Macaca fascicularis PI4KA (1-phosphatidylinositol 4-kinase)

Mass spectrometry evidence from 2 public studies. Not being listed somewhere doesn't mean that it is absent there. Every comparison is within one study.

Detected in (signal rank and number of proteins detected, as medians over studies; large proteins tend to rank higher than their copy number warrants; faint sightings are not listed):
cerebral cortex [no. 790 of 5300 (1 study)]
spinal cord [no. 1600 of 5200 (1 study)]

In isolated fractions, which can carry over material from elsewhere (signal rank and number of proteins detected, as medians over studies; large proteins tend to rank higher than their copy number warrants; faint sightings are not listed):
cerebral cortex, synaptosomes [no. 2100 of 7900 (1 study)]